Rattus norvegicus Protein Niban 2 (Niban2)

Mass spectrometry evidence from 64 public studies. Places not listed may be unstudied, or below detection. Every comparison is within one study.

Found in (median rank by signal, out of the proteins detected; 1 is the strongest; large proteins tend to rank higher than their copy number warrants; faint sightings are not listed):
• lung	#480 of 5100 (3 studies, 400 to 610)
• cardiomyocyte-neuron co-culture	#350 of 2500 (1 study)
• RCS cells	#440 of 3400 (1 study)
• submandibular gland	#530 of 4700 (1 study)
• C6 cells	#280 of 1100 (2 studies, 240 to 320)
• NR8383 macrophages	#340 of 1300 (1 study)
• cardiac fibroblasts	#540 of 2800 (1 study)
• NR8383 cells	#630 of 3700 (2 studies, 220 to 1000)
• astrocytes	#530 of 2200 (2 studies, 250 to 810)
• prostate	#710 of 3900 (1 study)
• cardiomyocytes	#800 of 4000 (3 studies, 740 to 890)
• bone marrow mesenchymal stromal cells	#1100 of 7300 (1 study)
• neurointermediate lobe of pituitary	#1400 of 7400 (2 studies, 1300 to 1600)
• lateral septum	#1100 of 3800 (1 study)
• bronchoalveolar lavage fluid	#620 of 1100 (1 study)
• cochlea	#840 of 2000 (1 study)
• heart primordium	#1600 of 7200 (1 study)
• primitive heart tube	#1800 of 7100 (1 study)
• urine	#920 of 1900 (1 study)
• PC12 cells	#1000 of 1900 (1 study)
• colon	#1000 of 1800 (1 study)
• kidney	#1700 of 5100 (5 studies, 1500 to 1900)
• glomerulus	#1900 of 6200 (1 study)
• trigeminal ganglion	#1700 of 4800 (1 study)
• biotube graft	#1000 of 1600 (1 study)
• left atrium	#1900 of 5600 (1 study)
• spleen	#1400 of 2600 (1 study)
• right atrium	#2000 of 5700 (1 study)
• INS-1E cells	#2700 of 10000 (1 study)
• nucleus accumbens	#2100 of 5900 (2 studies, 1600 to 2600)
• frontal cortex	#2200 of 5800 (2 studies, 1800 to 2600)
• spinal cord	#2200 of 5500 (4 studies, 820 to 3100)
• atrial cardiomyocytes	#2000 of 4400 (1 study)
• left ventricle	#2300 of 5400 (1 study)
• heart ventricle	#1400 of 2100 (1 study)
• hippocampus	#2600 of 6800 (4 studies, 1000 to 3400)
• cerebellum molecular layer	#2200 of 5100 (1 study)
• ovary	#1500 of 2400 (1 study)
• right ventricle	#2400 of 5300 (1 study)
• cultured neuronal cells	#2600 of 6300 (1 study)
• heart	#2500 of 5500 (4 studies, 1300 to 3100)
• skeletal muscle	#2100 of 3400 (1 study)
• kidney tubules	#2900 of 5900 (1 study)
• INS-1 832/13 cells	#2100 of 3200 (1 study)
• heart left ventricle	#2400 of 3900 (1 study)
• cerebellar white matter	#2800 of 4900 (1 study)
• brain	#2500 of 3900 (3 studies, 1900 to 2600)
• medial amygdala	#2800 of 4500 (1 study)
• R28 cells	#2900 of 4200 (1 study)
• liver	#3100 of 4600 (3 studies, 2700 to 4400)
• INS-1 cells	#3400 of 5000 (1 study)
• testis	#3800 of 5600 (1 study)

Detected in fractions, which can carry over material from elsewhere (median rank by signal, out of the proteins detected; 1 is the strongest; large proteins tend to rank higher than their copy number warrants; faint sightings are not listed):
• INS-1E cells, cytoplasm	#1400 of 6800 (1 study)
• L6 myoblasts, membranes	#1400 of 6200 (1 study)

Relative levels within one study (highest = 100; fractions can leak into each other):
• lung 100, spleen 16, kidney 16, heart 10, down to liver 3
• lung 100, kidney 25, skeletal muscle 18, testis 8
• fractions of INS-1E cells: cytoplasm 100, whole 37, membranes 9, nucleus 4

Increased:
• hippocampus of 8.5-month-old male rats | NHE6 knockout vs wild type | 1.3× (n=7)

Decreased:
• colonic epithelial cells isolated from male Wistar Munich rats | bile acid diet (1% w/w, 10 days) vs control diet | 1.4× (n=5)

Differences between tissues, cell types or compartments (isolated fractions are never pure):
• Rattus norvegicus | cardiac fibroblasts vs cardiomyocytes | 2× higher (n=3)
• Rattus norvegicus INS-1E cells | cytoplasm vs total lysate | 2× higher (n=3)
• Rattus norvegicus INS-1E cells | membrane fraction vs total lysate | 4.8× lower (n=3)
• Rattus norvegicus INS-1E cells | nucleus vs total lysate | 9.4× lower (n=3)
• Rattus norvegicus | kidney vs lung | 5.8× lower (n=8, technical repeats)
• Rattus norvegicus | lung vs kidney | 3.7× higher (n=4)
• Rattus norvegicus | testis vs kidney | 3.1× lower (n=4)

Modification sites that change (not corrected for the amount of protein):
• S641 phosphorylation (B4F7E8): differentiated rat L6 myotubes | hyperosmotic stress vs untreated | 2.1× lower (n=3)
• S645 phosphorylation (B4F7E8): differentiated rat L6 myotubes | hyperosmotic stress vs untreated | 2.1× lower (n=3)